## PC 22:6_16:1

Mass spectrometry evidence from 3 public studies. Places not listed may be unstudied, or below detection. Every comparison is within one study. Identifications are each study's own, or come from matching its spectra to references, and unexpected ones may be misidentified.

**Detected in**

* blood serum (Mus musculus) [1 study]
* CD8+ T cells (Mus musculus) [1 study]

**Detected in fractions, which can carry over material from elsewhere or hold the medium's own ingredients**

* skeletal muscle, mitochondria (Mus musculus) [1 study]

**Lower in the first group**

* activated splenic naive CD8+ T cells from male C57BL/6J mice, cultured with anti-CD3, anti-CD28 and IL-2 for 24 h | G6pd knockout vs G6pd control | 1.5x (n=3)